Title: ARMC5 Armadillo repeat-containing protein 5, Homo sapiens

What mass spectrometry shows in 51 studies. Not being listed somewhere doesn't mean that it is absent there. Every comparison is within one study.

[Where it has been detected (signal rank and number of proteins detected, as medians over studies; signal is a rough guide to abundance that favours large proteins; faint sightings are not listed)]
  lung: #1700 of 6100 (2 studies, 540 to 2800)
  T-REx-293 cells: #2300 of 8900 (1 study)
  UT-7 cells: #1900 of 5900 (1 study)
  MD55A3 cells: #2200 of 7700 (1 study)
  MM6 cells: #2000 of 5900 (1 study)
  iPSC-derived macrophages: #2700 of 9100 (1 study)
  OCI-AML3 cells: #2300 of 6000 (1 study)
  HL-60 cells: #2300 of 3800 (1 study)
  Panc-1 cells: #3100 of 6900 (2 studies, 2100 to 4000)
  prostate cancer cells: #3700 of 9600 (1 study)
  hESC-derived organoids: #3800 of 7200 (1 study)
  skeletal muscle: #3300 of 5100 (1 study)
  A549 cells: #4200 of 7900 (1 study)
  HMC3 cells: #4300 of 8200 (1 study)
  HepG2 cells: #4600 of 8200 (1 study)
  2-cell embryo: #4000 of 6100 (1 study)
  HEK293 cells: #4800 of 8200 (4 studies, 3400 to 7100)
  Flp-In 293 cells: #4700 of 7700 (1 study)
  esophagus: #4200 of 6000 (1 study)
  cancer cell lines: #4500 of 6600 (1 study)
  U2OS cells: #5500 of 8700 (1 study)
  Huh7 cells: #6200 of 11000 (1 study)
  HT-1080 cells: #5600 of 8900 (1 study)
  SEM cells: #5400 of 8100 (1 study)
  HEK293T cells: #5600 of 8500 (2 studies, 4600 to 6600)
  1321N1 cells: #6400 of 11000 (1 study)
  LNCaP cells: #5800 of 8800 (1 study)
  OCI-Ly1 cells: #5500 of 7900 (1 study)
  MV4-11 cells: #5600 of 8100 (2 studies, 4600 to 6600)
  PC-3 cells: #6000 of 9000 (1 study)
  HCT116 cells: #6600 of 11000 (1 study)
  NCI-H660 cells: #6300 of 9500 (1 study)
  D283 Med cells: #6400 of 9600 (1 study)

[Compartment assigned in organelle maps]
  cytosol: HEK293 cells

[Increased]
  human A375 melanoma cells; CR-1-31-B (10 nM, 36 h) vs DMSO: 1.8x (n=4)
  adrenal gland tissue from children; adrenocortical tumour vs normal adrenal tissue: 1.6x (n=32)
  human HEK293T cells; MLN4924 (2 µM, 24 h) vs DMSO: 2.2x (n=3)
  human hiPSC-derived Ngn2-induced neurons vs human hiPSCs; Ngn2-induced neurons (18 days) vs hiPSCs: 3.3x (n=2)
  H9 human embryonic stem cells differentiating into induced neurons by NGN2 induction; day 1 vs day 0 of neuronal differentiation: 1.5x (n=2)
  H9 human embryonic stem cells differentiating into induced neurons by NGN2 induction; day 2 vs day 0 of neuronal differentiation: 1.6x (n=2)
  H9 human embryonic stem cells differentiating into induced neurons by NGN2 induction; day 4 vs day 0 of neuronal differentiation: 1.4x (n=2)
  H9 human embryonic stem cells differentiating into induced neurons by NGN2 induction; day 6 vs day 0 of neuronal differentiation: 1.6x (n=2); this study has 3 more such comparisons
  human induced pluripotent stem cells 201B7 vs human dermal fibroblasts HDF1388 in culture; iPSC 201B7 vs parental dermal fibroblasts: 1.7x (n=3)
  human Ff-I01 iPSCs differentiated into hepatocyte-like cells in 2D culture; day 9 of differentiation vs day 0 iPSCs: 2.5x (n=3)
  human Ff-I01 iPSCs differentiated into hepatocyte-like cells in 2D culture; day 11 of differentiation vs day 0 iPSCs: 4.2x (n=3)
  human Ff-I01 iPSCs differentiated into hepatocyte-like cells in 2D culture; day 13 of differentiation vs day 0 iPSCs: 10x (n=3)
  human Ff-I01 iPSCs differentiated into hepatocyte-like cells in 2D culture; day 17 of differentiation vs day 0 iPSCs: 2.5x (n=2)
  human Ff-I01 iPSCs differentiated into hepatocyte-like cells in 2D culture; day 21 of differentiation vs day 0 iPSCs: 1.9x (n=3)

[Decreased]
  human A375 melanoma cells; gemcitabine (20 nM, 24 h) vs untreated: 2.3x (n=3)
  human A375 melanoma cells; vemurafenib (24 h) vs untreated: 1.5x (n=3)
  embryoid bodies differentiated from human H9 embryonic stem cells vs human H9 embryonic stem cells; embryoid body differentiation vs undifferentiated stem cells: 1.3x (n=3)
  human HEK cells with inducible His-tagged SPG7; doxycycline-induced SPG7 E409Q vs uninduced (DMSO): 1.6x (n=5)
  human HEK293T cells; DMAC1 knockout vs wild type: 2.6x (n=3)
  human HEK293T cells; NDUFA8 knockout vs wild type: 2.3x (n=3)
  human HEK293T cells; NDUFB3 knockout vs wild type: 1.7x (n=3)
  human HEK293T cells; NDUFB10 knockout vs wild type: 1.9x (n=3)
  human HT29 colorectal cancer cells; PHD2 and GSTP1 double knockout vs control: 1.6x (n=3)
  proliferative early-passage human IMR90 lung fibroblasts; Inflachromene (5 days) vs untreated: 2.2x (n=3)
  human induced pluripotent stem cells differentiated into keratinocytes in culture; day 17 of differentiation vs day 0: 2.6x (n=5)
  human LNCaP cells; compound T (48 h) vs DMSO: 2.4x (n=3)
  human MDA-MB-231 breast cancer cells; WEHI-092 (10 µM, 24 h) vs DMSO: 1.6x (n=5)
  human MDA-MB-231 breast cancer cells; WEHI-092 (24 h) vs DMSO: 1.6x (n=5)
  human PaTu-8988T pancreatic cancer cells; 5 uM brequinar (24 h) vs DMSO: 1.5x (n=3)
  human PC3 cells; compound T (48 h) vs DMSO: 4.5x (n=3)
  human SW1222 colorectal cancer cells; hypoxia vs normoxia, both at pH 6.4: 1.8x (n=3)
  human SW1222 colorectal cancer cells; acidic pH 6.4 vs pH 7.4, both in hypoxia: 2.3x (n=3)

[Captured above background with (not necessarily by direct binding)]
  GFP-Trap pull-downs from human cells expressing GFP-RPB1; GFP-RPB1 pull-down vs blocked beads, UV-irradiated wild-type cells: quantified only in WT UV (n=4)

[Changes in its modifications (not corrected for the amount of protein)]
  S118 phosphorylation (Q96C12): human DLD-1 cells; 10% serum (10 min) vs untreated: 61x higher (n=4)